# Zymomonas mobilis ZMO1299 (Capsular polysaccharide biosynthesis protein)

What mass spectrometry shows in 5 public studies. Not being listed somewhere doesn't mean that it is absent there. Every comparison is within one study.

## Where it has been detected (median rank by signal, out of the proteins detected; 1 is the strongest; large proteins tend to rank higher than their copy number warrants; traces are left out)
cultured cells [#460 of 1500 (5 studies, 280 to 520)]

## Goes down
extracellular fraction (culture supernatant) of Zymomonas mobilis ZM4 expressing Caulobacter crescentus glycosyl hydrolase GH3; cellobiose-adapted growth vs glucose growth: 1.8× (n=3)
extracellular fraction (culture supernatant) of Zymomonas mobilis ZM4 expressing Caulobacter crescentus glycosyl hydrolase GH3; sucrose-adapted growth vs glucose growth: 2× (n=3)
Zymomonas mobilis ZM4 cultures grown anaerobically; 25% hydrolysate vs minimal medium: 1.6× (n=3)
Zymomonas mobilis ZM4 cultures grown anaerobically; 50% hydrolysate vs minimal medium: 1.5× (n=3)
Zymomonas mobilis ZM4 cultures grown anaerobically; 100% hydrolysate vs minimal medium: 2.1× (n=3)
Zymomonas mobilis ZM4 cultures grown anaerobically; 0.15 M isobutanol vs untreated minimal medium: 1.6× (n=4)